Title: BP3402 – Exported protein, Bordetella pertussis

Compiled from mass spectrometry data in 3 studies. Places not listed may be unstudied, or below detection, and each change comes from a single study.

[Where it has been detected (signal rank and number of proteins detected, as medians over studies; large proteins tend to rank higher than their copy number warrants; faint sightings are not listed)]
cultured cells  rank 1100 of 1900 (2 studies, 850 to 1300)

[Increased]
Bordetella pertussis Tohama I cultured in Steiner-Scholte medium | hfq deletion vs wild type, both in iron-replete medium | quantified only in hfq mutant iron-replete (n=4)
Bordetella pertussis Tohama I cultured in Steiner-Scholte medium | iron-depleted vs iron-replete medium, wild type | quantified only in WT iron-depleted (n=4)
Bordetella pertussis Tohama I cultured in Steiner-Scholte medium | iron-depleted vs iron-replete medium, hfq mutant | 2.2x (n=4)

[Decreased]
Bordetella pertussis Tohama I bacterial cells grown in Stainer-Scholte medium | JN1 rplN 5'-UTR mutant vs wild type | 1.6x (n=3)
Bordetella pertussis Tohama I cells grown in Stainer-Scholte medium | 50 mM MgSO4 modulating conditions vs non-modulating conditions, in wild type | 1.7x (n=5)